**Mesocricetus auratus Sphingomyelin phosphodiesterase (Smpd1)**

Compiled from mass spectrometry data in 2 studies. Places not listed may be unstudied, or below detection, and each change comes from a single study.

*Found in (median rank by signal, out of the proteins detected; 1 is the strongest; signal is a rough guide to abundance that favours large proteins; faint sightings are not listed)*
- BHK-21 cells; #2400 of 7000 (1 study)
- inferior colliculus; #2900 of 5000 (1 study)

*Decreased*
- 4 °C cold exposure vs 37 °C [hamster BHK-21 fibroblast cells]: 1.4x (n=4)